# CCDC53 – WASH complex subunit CCDC53 in Homo sapiens

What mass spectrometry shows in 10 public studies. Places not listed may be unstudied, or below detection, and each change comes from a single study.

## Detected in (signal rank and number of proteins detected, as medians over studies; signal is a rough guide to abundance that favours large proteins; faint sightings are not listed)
  iPSC-derived microglia; no. 2400 of 6500 (1 study)
  iPSC-derived astrocytes (Homo sapiens with JC polyomavirus); no. 3100 of 7600 (1 study)
  SQ20B cells; no. 2200 of 3200 (1 study)
  K562 cells; no. 3900 of 6100 (1 study)
  LM2 cells; no. 4300 of 7400 (1 study)
  T-ALL cells; no. 4400 of 7500 (1 study)
  kidney tubular epithelial cells; no. 5100 of 9200 (1 study)

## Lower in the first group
  day 7 of differentiation vs day 0 iPSCs — human Ff-I01 iPSCs differentiated into hepatocyte-like cells in 2D culture — 1.4x (n=3)
  day 11 of differentiation vs day 0 iPSCs — human Ff-I01 iPSCs differentiated into hepatocyte-like cells in 2D culture — 1.7x (n=3)
  day 13 of differentiation vs day 0 iPSCs — human Ff-I01 iPSCs differentiated into hepatocyte-like cells in 2D culture — 1.6x (n=3)
  day 17 of differentiation vs day 0 iPSCs — human Ff-I01 iPSCs differentiated into hepatocyte-like cells in 2D culture — 2.3x (n=2)

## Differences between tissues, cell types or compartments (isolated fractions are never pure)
  nucleus vs cytosol, resting cells — Homo sapiens CD4+ T cells — 4.2x lower (n=3)
  membrane/organelle fraction vs cytosol, resting cells — Homo sapiens CD4+ T cells — 2.4x lower (n=3)

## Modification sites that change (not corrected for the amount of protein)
  S99 phosphorylation (H0YGN0): kinase-dead DYRK1A(K188R)-SFB vs wild-type DYRK1A-SFB overexpression — human RPE-1 retinal pigment epithelial cells — 1.6x higher (n=4)